# Proteins covalently captured by the alkyne probe WEL028 at low dose in wild-type human HL-60 neutrophil-like cells

WEL028 is an alkyne-tagged covalent probe designed to label the tyrosine kinase FES only when FES carries an engineered cysteine (S700C) in its ATP pocket. Wild-type HL-60 cells differentiated into neutrophil-like cells were treated for 1 h with 100 nM WEL028 or DMSO vehicle. Labelled proteins were then clicked to biotin-azide, pulled down on streptavidin and compared with vehicle pull-downs.

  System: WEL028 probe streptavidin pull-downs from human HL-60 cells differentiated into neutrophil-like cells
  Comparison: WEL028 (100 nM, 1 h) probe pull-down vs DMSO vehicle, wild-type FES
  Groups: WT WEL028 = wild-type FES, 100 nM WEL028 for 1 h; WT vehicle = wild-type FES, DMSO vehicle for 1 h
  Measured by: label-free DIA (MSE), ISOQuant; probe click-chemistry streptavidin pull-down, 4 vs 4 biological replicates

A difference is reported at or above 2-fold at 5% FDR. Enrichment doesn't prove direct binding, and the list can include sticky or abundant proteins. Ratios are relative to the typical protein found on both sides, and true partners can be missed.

Of 172 proteins compared, 2 were enriched.

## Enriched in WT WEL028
gene	protein_name	factor	replicates_agreeing	q
GAK	Cyclin-G-associated kinase	13×	4/4	0.002
MAPK1	Mitogen-activated protein kinase 1	5.5×	4/4	3e-06

At this low dose and short exposure two kinases are enriched, cyclin-G-associated kinase (GAK) and MAPK1, and both remain off-targets of the probe. FES is not among the enriched proteins, which fits the lack of a reactive cysteine in wild-type FES.